LCORL, Ligand-dependent nuclear receptor corepressor-like protein in Homo sapiens

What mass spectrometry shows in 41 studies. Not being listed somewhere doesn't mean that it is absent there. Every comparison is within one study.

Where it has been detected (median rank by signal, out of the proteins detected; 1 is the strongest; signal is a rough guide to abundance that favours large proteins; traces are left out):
  hCMEC/D3 cells | rank 1400 of 3200 (1 study)
  stem cell-derived cerebral organoids | rank 2800 of 5600 (1 study)
  iPSC-derived dopaminergic neurons | rank 4000 of 8800 (1 study)
  Jurkat cells | rank 3900 of 7500 (1 study)
  D283 Med cells | rank 4500 of 9600 (1 study)
  MCF-7 cells | rank 4600 of 7400 (1 study)
  K029A cells | rank 4400 of 6600 (1 study)
  iPSC-derived neural cells | rank 4900 of 8300 (1 study)
  MAST109 cells | rank 5100 of 8700 (1 study)
  KCNR cells | rank 5100 of 8700 (1 study)
  SK-N-BE(2) cells | rank 4800 of 7600 (1 study)
  U937 cells | rank 4700 of 7300 (1 study)
  SH-SY5Y cells | rank 5400 of 9000 (2 studies, 4600 to 6200)
  Huh7 cells | rank 4700 of 6900 (1 study)
  Mast97 cells | rank 5300 of 8700 (1 study)
  iPSC-derived neuronal cells | rank 5000 of 7600 (1 study)
  HCT116 cells | rank 5300 of 8300 (1 study)
  SU.86.86 cells | rank 5300 of 7900 (1 study)
  foreskin fibroblasts | rank 5800 of 9000 (1 study)
  embryoid bodies | rank 6000 of 9000 (1 study)
  HT-1080 cells | rank 6100 of 8900 (1 study)
  LS180 cells | rank 7100 of 11000 (1 study)

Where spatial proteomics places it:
  nucleus | NCI-H1975 cells, NCI-H2009 cells, HEK293 cells, iNeurons
  nucleus, including speckles | HCC827 cells, MCF7 cells, NCI-H322 cells

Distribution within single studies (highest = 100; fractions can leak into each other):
  HCC1187 cells 100, HCC1569 cells 85, MCF7 cells 81, HCC1937 cells 68, down to SK-BR-3 cells 38
  CAL-51 cells 100, MDA-MB-157 cells 82, MCF7 cells 80, SUM149PT cells 67, down to T47D cells 44
  SUM185PE cells 100, HCC1599 cells 32, MDA-MB-231 cells 20, HCC2157 cells 20, down to MDA-MB-453 cells 11
  TMD5 cells 100, COG-LL-332h cells 85, HPB-ALL cells 80, Jurkat cells 78, down to BE-13 cells 30
  fractions of neural stem cells: nucleus 100, whole 34, cytosol 27
  MCF-12F cells mitochondria 100, MDA-MB-231 cells mitochondria 87, T47D cells mitochondria 15

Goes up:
  embryoid bodies differentiated from human H9 embryonic stem cells vs human H9 embryonic stem cells | embryoid body differentiation vs undifferentiated stem cells | 1.4-fold (n=3)
  H9 human embryonic stem cells differentiating into induced neurons by NGN2 induction | day 4 vs day 0 of neuronal differentiation | 1.4-fold (n=2)
  H9 human embryonic stem cells differentiating into induced neurons by NGN2 induction | day 6 vs day 0 of neuronal differentiation | 1.8-fold (n=2)
  H9 human embryonic stem cells differentiating into induced neurons by NGN2 induction | day 8 vs day 0 of neuronal differentiation | 2.4-fold (n=2)
  H9 human embryonic stem cells differentiating into induced neurons by NGN2 induction | day 10 vs day 0 of neuronal differentiation | 2.7-fold (n=2)
  H9 human embryonic stem cells differentiating into induced neurons by NGN2 induction | day 12 vs day 0 of neuronal differentiation | 3-fold (n=2)
  human KOLF2.1J iPSCs differentiated into neurons in culture | day 7 of neuronal differentiation vs undifferentiated iPSCs | 1.8-fold (n=5)
  human KOLF2.1J iPSCs differentiated into neurons in culture | day 10 of neuronal differentiation vs undifferentiated iPSCs | 2.1-fold (n=5)
  human KOLF2.1J iPSCs differentiated into neurons in culture | day 14 of neuronal differentiation vs undifferentiated iPSCs | 2.5-fold (n=5)
  human KOLF2.1J iPSCs differentiated into neurons in culture | day 21 of neuronal differentiation vs undifferentiated iPSCs | 2.1-fold (n=5)
  human Ff-I01 iPSCs differentiated into hepatocyte-like cells in 2D culture | day 7 of differentiation vs day 0 iPSCs | 2.1-fold (n=3)
  human Ff-I01 iPSCs differentiated into hepatocyte-like cells in 2D culture | day 9 of differentiation vs day 0 iPSCs | 2.5-fold (n=3)
  human Ff-I01 iPSCs differentiated into hepatocyte-like cells in 2D culture | day 11 of differentiation vs day 0 iPSCs | 2.3-fold (n=3)
  human Ff-I01 iPSCs differentiated into hepatocyte-like cells in 2D culture | day 13 of differentiation vs day 0 iPSCs | 2.7-fold (n=3)
  early-stage non-small cell lung cancer tumours | large cell neuroendocrine carcinoma vs adenocarcinoma | 1.7-fold (n=10)
  human OPM2 multiple myeloma cells | 100 nM carfilzomib (4 h) vs DMSO | 1.3-fold (n=3)

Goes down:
  adipocytes differentiated in culture from stromal vascular fraction cells of human subcutaneous adipose tissue | rosiglitazone vs solvent control | 2.1-fold (n=7)
  human HEK293T cells | chronic heat stress 39 °C for 1 day vs 37 °C, wild type | 1.6-fold (n=3)
  human HEK293T cells | MG132 vs DMSO in complete medium | 2.4-fold (n=4)
  human HEK293T cells | MG132 vs DMSO in cysteine-free medium | 2.5-fold (n=4)
  human iPSC-derived (KOLF2.1J) neurons differentiated for 21 days | H1N1 (MOI 5, 5 days) vs mock infection | 1.7-fold (n=3)
  human PaTu-8902 pancreatic cancer cells | 5 uM brequinar (24 h) vs DMSO | 1.5-fold (n=3)
  human SH-SY5Y neuroblastoma cells | differentiation for 10 days vs undifferentiated, wild type | 1.9-fold (n=3)

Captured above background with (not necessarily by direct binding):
  streptavidin pull-downs from human HEK293T (Flp-In T-REx 293) cells with tetracycline-induced expression of the biotin ligase BirA*, grown with biotin | PSMA4-BirA* pull-down vs BirA* alone | 2.8-fold (n=4)
  streptavidin pull-downs of biotinylated proteins from human HEK293T cells expressing miniTurbo fusions | MAFG miniTurbo pull-down (DMSO) vs NLS-miniTurbo control | quantified only in MAFG DMSO (n=2)
  anti-GATA4 pull-downs from nuclear extracts of human iPSC-derived cardiac progenitors | anti-GATA4 pull-down from wild-type vs GATA4-knockout cells | quantified only in wild type (n=3)
  neutravidin pull-downs of biotinylated proteins from human NB4 cells expressing BirA ligase | C/EBPα p42-BirA vs BirA alone | 8.7-fold (n=8)
  neutravidin pull-downs of biotinylated proteins from human NB4 cells expressing BirA ligase | C/EBPα p30-BirA vs BirA alone | 6.2-fold (n=4)

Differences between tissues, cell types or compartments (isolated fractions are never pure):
  human neural stem cells | nucleus vs whole cell input | 3-fold higher (n=4)
  human neural stem cells | nucleus vs cytosol | 3.6-fold higher (n=4)